== Drebrin 1 (DBN1) in Macaca fascicularis [A0A2K5W3X4] ==

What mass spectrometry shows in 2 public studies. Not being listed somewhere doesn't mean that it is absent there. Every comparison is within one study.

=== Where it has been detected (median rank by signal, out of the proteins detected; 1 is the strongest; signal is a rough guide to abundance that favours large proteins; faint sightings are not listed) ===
cerebral cortex  #280 of 5300 (1 study)
spinal cord  #400 of 5200 (1 study)

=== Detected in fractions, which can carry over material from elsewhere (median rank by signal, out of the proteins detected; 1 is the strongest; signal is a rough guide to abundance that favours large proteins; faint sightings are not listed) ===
cerebral cortex, synaptosomes  #450 of 7900 (1 study)